## Carbonyl reductase (NADPH) (CBR3) in Sus scrofa [F1SGX4]

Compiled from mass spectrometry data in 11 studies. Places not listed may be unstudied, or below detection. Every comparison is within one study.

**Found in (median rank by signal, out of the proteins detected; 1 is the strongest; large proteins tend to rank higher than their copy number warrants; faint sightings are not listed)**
pancreas — #300 of 6900 (1 study)
pancreatic ductal organoids — #430 of 8300 (1 study)
pituitary gland — #580 of 6400 (1 study)
duodenum — #660 of 3500 (1 study)
distal colon — #760 of 3200 (1 study)
stomach pylorus — #880 of 3000 (1 study)
liver — #1500 of 5600 (1 study)
endometrium — #2800 of 5100 (1 study)
left atrium — #2800 of 5200 (1 study)
cerebral cortex — #2900 of 4600 (1 study)
right atrium — #3100 of 5200 (1 study)
caudate nucleus — #3100 of 5100 (1 study)
right ventricle — #3500 of 5000 (1 study)
left ventricle — #3500 of 5000 (1 study)

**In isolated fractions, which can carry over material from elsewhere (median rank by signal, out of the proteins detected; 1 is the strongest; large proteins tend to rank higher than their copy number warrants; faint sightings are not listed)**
seminal plasma, extracellular vesicles — #180 of 1400 (2 studies, 140 to 220)

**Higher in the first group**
Duchenne muscular dystrophy model (DMD exon 52 deletion) vs wild type [skeletal muscle (tibialis cranialis) of 3.5-month-old pigs]: 1.9-fold (n=3)